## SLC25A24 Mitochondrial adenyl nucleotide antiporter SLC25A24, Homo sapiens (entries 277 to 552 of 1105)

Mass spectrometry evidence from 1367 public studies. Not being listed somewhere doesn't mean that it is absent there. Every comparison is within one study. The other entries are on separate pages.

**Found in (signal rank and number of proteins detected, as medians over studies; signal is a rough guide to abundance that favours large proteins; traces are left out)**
- dermal lymphatic endothelial cells: rank 770 of 4600 (1 study)
- intermediate monocytes: rank 720 of 4100 (1 study)
- hTERT RPE-1 cells: rank 950 of 7100 (3 studies, 890 to 2900)
- umbilical vein endothelial cells: rank 830 of 5400 (5 studies, 650 to 1500)
- gingival epithelial cells: rank 380 of 1100 (1 study)
- QBI-293 cells: rank 950 of 7000 (1 study)
- LS174T cells: rank 780 of 4700 (2 studies, 640 to 920)
- C-28/I2 cells: rank 700 of 3800 (1 study)
- iPSC-derived podocytes: rank 660 of 3400 (1 study)
- NALM-6 cells: rank 1000 of 8100 (1 study)
- Ishikawa cells: rank 840 of 5400 (2 studies, 700 to 970)
- HGEK-16 gingival keratinocytes (Homo sapiens with Aggregatibacter aphrophilus with Aggregatibacter actinomycetemcomitans): rank 660 of 3300 (1 study)
- KCNR cells: rank 1100 of 8700 (1 study)
- AC16 cells: rank 930 of 6500 (2 studies, 750 to 1100)
- SW1710 cells: rank 580 of 2500 (1 study)
- HFF-1 cells: rank 800 of 4700 (4 studies, 490 to 980)
- testis: rank 880 of 5700 (1 study)
- muscle-tendon tissue: rank 640 of 3000 (1 study)
- Caco-2 cells: rank 840 of 5200 (5 studies, 390 to 1700)
- MCF10A cells: rank 880 of 5600 (9 studies, middle half 850 to 920)
- circulating osteoprogenitor cells: rank 630 of 2900 (1 study)
- mature monocyte-derived dendritic cells (Homo sapiens with human herpesvirus 2): rank 730 of 3800 (1 study)
- DLD-1 cells: rank 770 of 4200 (8 studies, middle half 660 to 890)
- iPSC-derived astrocytes: rank 980 of 6800 (4 studies, 640 to 1300)
- SKM-1 cells: rank 920 of 6000 (1 study)
- DKFZ-BT66 cells: rank 900 of 5700 (1 study)
- Mast97 cells: rank 1100 of 8700 (1 study)
- dermal fibroblasts: rank 870 of 5300 (10 studies, middle half 630 to 1100)
- SK-MEL-147 cells: rank 1100 of 8000 (1 study)
- neuroblastoma cells: rank 740 of 3800 (1 study)
- Flp-In T-REx 293 cells: rank 1100 of 8300 (1 study)
- vertebra bone marrow: rank 890 of 5400 (1 study)
- SW1463 cells: rank 1100 of 8600 (1 study)
- metastatic tumor: rank 550 of 2100 (1 study)
- lung tumor: rank 830 of 4700 (5 studies, 740 to 1100)
- pluripotent stem cells: rank 910 of 5600 (1 study)
- right atrium: rank 880 of 5200 (2 studies, 790 to 960)
- SW480 cells: rank 990 of 6700 (8 studies, middle half 580 to 1300)
- lung fibroblasts on scaffold: rank 240 of 390 (1 study)
- distal colon: rank 480 of 1600 (1 study)
- SH-SY5Y cells: rank 1000 of 7100 (15 studies, middle half 910 to 1400)
- ovarian carcinoma: rank 810 of 4400 (1 study)
- lung airway cells: rank 470 of 1500 (1 study)
- D283 Med cells: rank 1200 of 9600 (1 study)
- MRC-5 cells (Homo sapiens with Simian adenovirus Y25 with Severe acute respiratory syndrome coronavirus 2): rank 940 of 5900 (1 study)
- U1 cells (Homo sapiens with Human immunodeficiency virus 1): rank 980 of 6400 (1 study)
- A673 cells: rank 940 of 5900 (2 studies, 700 to 1200)
- brown adipocytes: rank 680 of 3100 (1 study)
- HGEK-16 gingival keratinocytes: rank 680 of 3100 (1 study)
- bone marrow: rank 760 of 3800 (2 studies, 560 to 970)
- U-87 MG cells: rank 1100 of 7400 (3 studies, 740 to 1200)
- endothelial cells: rank 640 of 2700 (2 studies, 390 to 890)
- ML-2 cells: rank 940 of 5800 (1 study)
- medulloblastoma tumor: rank 1100 of 8300 (1 study)
- proximal colon: rank 490 of 1600 (1 study)
- pancreatic ductal adenocarcinoma xenograft (Homo sapiens with Mus musculus): rank 660 of 2800 (1 study)
- SGBS preadipocytes: rank 630 of 2600 (1 study)
- subcutaneous adipose tissue: rank 780 of 3900 (3 studies, 740 to 1200)
- kidney tubulointerstitium: rank 1000 of 6800 (1 study)
- RPMI-8226 cells: rank 980 of 6200 (2 studies, 820 to 1100)
- bronchial epithelial cells: rank 760 of 3700 (3 studies, 470 to 1100)
- induced neurons: rank 960 of 5900 (5 studies, 680 to 1200)
- SUM159PT cells: rank 930 of 5600 (6 studies, 610 to 2800)
- olfactory neuroepithelial cells: rank 680 of 2900 (1 study)
- MKL-1 cells (Homo sapiens with Merkel cell polyomavirus): rank 790 of 3900 (1 study)
- synovial fibroblasts: rank 800 of 4100 (2 studies, 520 to 1100)
- OVSAHO cells: rank 890 of 5000 (1 study)
- melanoma: rank 990 of 6100 (2 studies, 580 to 1400)
- pancreatic ductal adenocarcinoma cells: rank 480 of 1400 (1 study)
- iPSC-derived cortical neurons: rank 940 of 5500 (2 studies, 710 to 1200)
- CD3+ T cells: rank 710 of 3100 (1 study)
- Ewing sarcoma xenograft tumors (Homo sapiens with Mus musculus): rank 950 of 5600 (1 study)
- bronchoalveolar lavage fluid: rank 720 of 3200 (2 studies, 250 to 1200)
- NCI-H292 cells: rank 570 of 2000 (1 study)
- BT-474 cells: rank 950 of 5600 (3 studies, 550 to 1800)
- TT cells: rank 1200 of 8100 (1 study)
- HUVEC: rank 1000 of 6000 (7 studies, 630 to 1300)
- induced regulatory T cells: rank 760 of 3500 (1 study)
- PC-3 cells: rank 1000 of 6400 (9 studies, middle half 850 to 1100)
- coronary artery endothelial cells: rank 890 of 4700 (3 studies, 890 to 1100)
- olfactory mucosa: rank 740 of 3300 (1 study)
- ME-1 cells: rank 980 of 5800 (1 study)
- MAST109 cells: rank 1200 of 8700 (1 study)
- kidney tubules: rank 910 of 5000 (1 study)
- T24 cells: rank 860 of 4400 (4 studies, 580 to 1300)
- anterior lens capsule: rank 960 of 5500 (1 study)
- conventional CD4+ T cells: rank 720 of 3000 (1 study)
- tumor: rank 1000 of 6200 (1 study)
- HT-29 cells: rank 1100 of 7100 (6 studies, 710 to 2400)
- lentoid bodies: rank 1200 of 8700 (1 study)
- cardiac organoids: rank 960 of 5200 (2 studies, 880 to 1000)
- 1BR3-hTERT cells: rank 1100 of 7400 (1 study)
- colon submucosa/wall: rank 730 of 3000 (1 study)
- pheochromocytoma cells: rank 800 of 3600 (1 study)
- WM239A cells: rank 1100 of 7200 (1 study)
- prefrontal cortex: rank 1200 of 8500 (1 study)
- Patu-T cells: rank 700 of 2800 (1 study)
- WI-38 cells: rank 670 of 2500 (1 study)
- 3D bone model: rank 780 of 3300 (1 study)
- cardiac fibroblasts: rank 760 of 3200 (2 studies, 690 to 830)
- NCI-H660 cells: rank 1300 of 9500 (1 study)
- A375 cells: rank 1000 of 5800 (15 studies, middle half 620 to 1600)
- A549 cells (Homo sapiens with Human adenovirus C serotype 5): rank 1000 of 5600 (1 study)
- A549 cells: rank 1100 of 6200 (29 studies, middle half 850 to 1400)
- NB1 cells: rank 1200 of 8300 (2 studies, 1200 to 1300)
- HSC-6 cells: rank 770 of 3200 (1 study)
- hESC-derived organoids: rank 1100 of 7200 (1 study)
- cardiac microtissue: rank 780 of 3300 (1 study)
- iPSC-derived skeletal muscle cells: rank 470 of 1200 (1 study)
- skull: rank 980 of 5100 (1 study)
- iPSC-derived cardiomyocyte differentiation culture: rank 910 of 4400 (1 study)
- kidney cortex: rank 940 of 4600 (2 studies, 820 to 1100)
- bronchial epithelial cells (Homo sapiens with Severe acute respiratory syndrome coronavirus 2): rank 1000 of 5400 (1 study)
- KGN cells: rank 890 of 4100 (3 studies, 850 to 1100)
- HPAC cells: rank 680 of 2400 (3 studies, 610 to 730)
- intrahepatic cholangiocarcinoma cell lines: rank 720 of 2700 (1 study)
- NCI-H1975 cells: rank 1000 of 5500 (2 studies, 930 to 1100)
- left ventricle: rank 990 of 5000 (5 studies, 740 to 1600)
- SK-OV-3 cells: rank 920 of 4400 (4 studies, 520 to 1200)
- differentiated neurons: rank 800 of 3200 (1 study)
- CFPAC-1 cells: rank 660 of 2200 (2 studies, 590 to 720)
- carotid atherosclerotic plaque: rank 780 of 3000 (2 studies, 720 to 830)
- SW620 cells: rank 1100 of 6500 (5 studies, 1000 to 2000)
- podocytes: rank 730 of 2700 (2 studies, 710 to 750)
- N/TERT keratinocytes: rank 980 of 4700 (1 study)
- RCC4 cells: rank 1100 of 6300 (1 study)
- placenta: rank 720 of 2500 (1 study)
- kidney: rank 790 of 3100 (8 studies, middle half 550 to 910)
- OVCAR-3 cells: rank 1200 of 7300 (3 studies, 1100 to 1300)
- T cells: rank 890 of 3900 (6 studies, 580 to 1500)
- left atrium: rank 1000 of 5300 (1 study)
- esophagus: rank 840 of 3400 (5 studies, 550 to 1600)
- MelJuSo cells: rank 1000 of 5000 (2 studies, 590 to 1400)
- ES-2 cells: rank 1000 of 4800 (1 study)
- MDA-MB-415 cells: rank 920 of 4000 (1 study)
- ovary: rank 870 of 3600 (2 studies, 780 to 950)
- THP-1 cells: rank 960 of 4400 (19 studies, middle half 740 to 1200)
- skull bone marrow: rank 960 of 4300 (1 study)
- bronchial epithelial cells (Homo sapiens with Severe acute respiratory syndrome-related coronavirus): rank 1100 of 5400 (1 study)
- lung: rank 840 of 3400 (9 studies, middle half 700 to 1200)
- U2OS cells: rank 1000 of 5000 (19 studies, middle half 930 to 1500)
- epidermis: rank 700 of 2300 (3 studies, 490 to 810)
- lung microvascular endothelial cells: rank 990 of 4600 (1 study)
- foreskin fibroblasts: rank 800 of 3000 (3 studies, 670 to 890)
- cartilage chondrocytes: rank 820 of 3100 (1 study)
- HFF cells infected with parasites (Toxoplasma gondii with Homo sapiens): rank 930 of 4000 (1 study)
- MIA PaCa-2 cells: rank 1100 of 5600 (10 studies, middle half 970 to 1600)
- endometrial organoids: rank 480 of 1100 (1 study)
- DU145 cells: rank 1200 of 6200 (2 studies, 660 to 1700)
- HEK293T cells (Homo sapiens with Severe acute respiratory syndrome coronavirus 2): rank 1100 of 5200 (1 study)
- ascending colon: rank 710 of 2300 (1 study)
- aortic endothelial cells: rank 1200 of 6100 (2 studies, 740 to 1600)
- SW1990 cells: rank 1200 of 7000 (1 study)
- CD34+ hematopoietic stem/progenitor cells: rank 1200 of 7000 (1 study)
- choroid plexus organoids: rank 1200 of 6300 (1 study)
- NUGC-4 cells: rank 720 of 2300 (1 study)
- Caco-2 cells (Homo sapiens with Severe acute respiratory syndrome coronavirus 2): rank 1100 of 5100 (4 studies, 700 to 1400)
- RC-K8 cells: rank 1300 of 7800 (1 study)
- ACH-3P cells: rank 770 of 2600 (1 study)
- pluripotent stem cell-derived neurons: rank 960 of 4100 (1 study)
- NT2 cells: rank 1200 of 6100 (2 studies, 1100 to 1300)
- RT-112 cells: rank 770 of 2600 (1 study)
- brain microvascular endothelial cells: rank 1100 of 4900 (5 studies, 550 to 1300)
- A431/CCKBR cells: rank 900 of 3500 (1 study)
- HK-2 cells (Homo sapiens with Severe acute respiratory syndrome coronavirus 2): rank 1000 of 4300 (1 study)
- 293T cells (Homo sapiens with Severe acute respiratory syndrome coronavirus 2): rank 1300 of 7600 (1 study)
- BeWo b30 cells: rank 970 of 4000 (1 study)
- epithelium overlying fibroblastic foci: rank 770 of 2500 (1 study)
- skeletal muscle myotubes: rank 900 of 3400 (2 studies, 500 to 1300)
- CaOV3 cells: rank 1100 of 5000 (1 study)
- skin fibroblasts: rank 980 of 4100 (9 studies, middle half 940 to 1500)
- HepaRG cells: rank 720 of 2200 (3 studies, 710 to 810)
- T47D cells: rank 1000 of 4300 (8 studies, middle half 650 to 1200)
- stem cell-derived cerebral organoids: rank 1100 of 5600 (1 study)
- midbrain organoids: rank 1200 of 6300 (1 study)
- LP-1 cells: rank 1400 of 8100 (1 study)
- medulloblastoma: rank 1400 of 7700 (2 studies, 1100 to 1600)
- NCI-H2030 cells: rank 1200 of 5600 (2 studies, 1000 to 1300)
- H4 cells: rank 1100 of 5100 (1 study)
- RKO cells: rank 1200 of 5600 (8 studies, middle half 1100 to 1400)
- neural progenitor cells: rank 1300 of 7300 (3 studies, 710 to 1500)
- cerebral organoids: rank 1100 of 5100 (8 studies, middle half 730 to 1400)
- trophoblast stem cells: rank 1100 of 5200 (2 studies, 750 to 1500)
- cytotrophoblast progenitor cells: rank 840 of 2900 (1 study)
- UM-UC-3 cells: rank 1000 of 4100 (2 studies)
- urinary bladder: rank 1100 of 4600 (1 study)
- sputum: rank 800 of 2600 (1 study)
- 293T cells: rank 1100 of 5400 (2 studies, 990 to 1300)
- pelvis bone marrow: rank 1200 of 5500 (1 study)
- A549 cells (Homo sapiens with Influenza A virus): rank 1300 of 7100 (4 studies, 800 to 1600)
- frontal lobe: rank 860 of 3000 (1 study)
- LM2 cells: rank 1400 of 7400 (1 study)
- low-grade serous ovarian cancer cells: rank 920 of 3400 (1 study)
- heart left ventricle: rank 1000 of 4300 (4 studies, 470 to 1300)
- RPE1 cells: rank 970 of 3800 (4 studies, 800 to 1300)
- HT-1080 cells: rank 1100 of 5000 (5 studies, 690 to 1400)
- myoblasts (Homo sapiens with Zika virus): rank 910 of 3300 (1 study)
- AsPC-1 cells: rank 1000 of 4000 (3 studies, 380 to 1400)
- Mono-Mac-6 cells: rank 1200 of 6000 (1 study)
- MRC-5 cells: rank 940 of 3500 (3 studies, 780 to 1000)
- CHLA-266 cells: rank 830 of 2700 (1 study)
- amnion: rank 730 of 2100 (1 study)
- glomeruli: rank 1000 of 4000 (2 studies, 770 to 1200)
- MO3.13 cells: rank 810 of 2600 (2 studies, 630 to 1000)
- PL-21 cells: rank 1200 of 5700 (1 study)
- HUVEC-CS cells: rank 1200 of 5900 (1 study)
- Merkel cell carcinoma xenograft tumor (Homo sapiens with Mus musculus): rank 1700 of 11000 (1 study)
- lung alveoli: rank 660 of 1700 (1 study)
- mammary xenograft tumor (Homo sapiens with Mus musculus): rank 1500 of 8100 (1 study)
- ileal surface epithelium: rank 520 of 1100 (1 study)
- Huh7 cells: rank 1400 of 7000 (12 studies, middle half 790 to 2100)
- U937 cells: rank 1200 of 5400 (6 studies, 490 to 1800)
- duodenum: rank 630 of 1500 (1 study)
- MNT-1 cells: rank 1200 of 5800 (2 studies, 1000 to 1400)
- A-498 cells: rank 1200 of 5300 (2 studies, 820 to 1600)
- coronary artery smooth muscle cells: rank 980 of 3600 (2 studies, 890 to 1100)
- intracellular in epithelial cells (Pseudomonas aeruginosa with Homo sapiens): rank 1100 of 4200 (1 study)
- vertebra: rank 1200 of 5700 (1 study)
- neurons: rank 1200 of 5800 (1 study)
- SUIT-2.028 cells: rank 690 of 1700 (1 study)
- MUTZ-3 cells: rank 1100 of 4200 (1 study)
- TIG-3 cells: rank 1300 of 6700 (1 study)
- QH cells: rank 980 of 3500 (1 study)
- A549 cells (Homo sapiens with Simian adenovirus Y25 with Severe acute respiratory syndrome coronavirus 2): rank 1300 of 6400 (1 study)
- cholangiocytes: rank 1400 of 7500 (1 study)
- MDA-MB-435 cells: rank 750 of 2000 (1 study)
- HMy2.C1R cells: rank 1500 of 7700 (1 study)
- H4 neuroglioma cells: rank 1000 of 3500 (1 study)
- UPMD2 cells: rank 960 of 3200 (1 study)
- breast: rank 1100 of 4200 (4 studies, 1000 to 1300)
- right atrial appendage: rank 1100 of 3900 (1 study)
- fibroblastic foci: rank 890 of 2700 (1 study)
- pelvis: rank 1300 of 5400 (1 study)
- granulosa cells: rank 1100 of 4000 (4 studies, 1100 to 1200)
- double-positive cells: rank 1300 of 5800 (1 study)
- chorionic villi: rank 480 of 770 (1 study)
- pancreas: rank 1200 of 4500 (5 studies, 380 to 1500)
- prostate tumor orthograft (Homo sapiens with Mus musculus): rank 940 of 3000 (1 study)
- HEK293A cells: rank 1200 of 4400 (1 study)
- bone marrow leukemic blasts: rank 810 of 2200 (1 study)
- NCI-H929 cells: rank 1600 of 8500 (1 study)
- activated CD4+ T cells: rank 1000 of 3400 (1 study)
- MEL202 R625G-DEG cells: rank 1600 of 7900 (1 study)
- bronchoalveolar lavage fluid (Homo sapiens with Severe acute respiratory syndrome coronavirus 2): rank 480 of 720 (1 study)
- RPTEC/TERT1 cells: rank 1000 of 3300 (2 studies, 930 to 1100)
- HEL92.1.7 cells: rank 1300 of 5800 (1 study)
- bone marrow plasma cells: rank 1200 of 4900 (2 studies, 310 to 2200)
- myoblasts: rank 1000 of 3400 (1 study)
- alveoli: rank 660 of 1400 (1 study)
- BEAS-2B cells: rank 1300 of 5100 (2 studies, 790 to 1800)
- LNCaP-abl cells: rank 770 of 1900 (1 study)
- Hs 766T cells: rank 870 of 2400 (2 studies, 650 to 1100)
- ECRF24 cells: rank 1000 of 3300 (1 study)
- bone marrow stromal cells: rank 950 of 2800 (2 studies, 760 to 1200)
- HCT116 cells: rank 1300 of 5400 (31 studies, middle half 1100 to 1700)
- HFE145 cells: rank 880 of 2400 (1 study)
- cortical organoids: rank 1300 of 4900 (4 studies, 1000 to 2000)
- pancreatic β-like cell spheroids: rank 880 of 2400 (1 study)
- monocyte-derived dendritic cells: rank 840 of 2100 (1 study)
- SK-BR-3 cells: rank 1400 of 5700 (2 studies, 1000 to 1700)
- HFF-1 cells (Homo sapiens with Monkeypox virus): rank 1000 of 3000 (1 study)
- BJ-5ta cells: rank 1500 of 6400 (1 study)
- neuroepithelial stem cells: rank 1000 of 3200 (1 study)
- metastatic pancreatic ductal adenocarcinoma tumor: rank 1500 of 7000 (1 study)
- Ewing sarcoma cells: rank 1600 of 7300 (1 study)
- mitral valve: rank 1000 of 3000 (1 study)
- hepatic progenitor cells: rank 1100 of 3400 (1 study)
- platelets: rank 1100 of 3500 (5 studies, 540 to 1300)
- epidermis of skin equivalent: rank 1100 of 3700 (1 study)
- left ventricle myocardium: rank 970 of 2700 (2 studies, 740 to 1200)
- heart: rank 970 of 2800 (5 studies, 480 to 1200)
- placental villi (Homo sapiens with Zika virus): rank 1000 of 3200 (1 study)
- maternal-fetal contact region: rank 640 of 1200 (1 study)
- cultured breast cell line: rank 1500 of 6900 (1 study)
- embryonic stem cells: rank 1600 of 7100 (6 studies, 1000 to 3800)
- CD8+ T cells: rank 960 of 2600 (3 studies, 650 to 1500)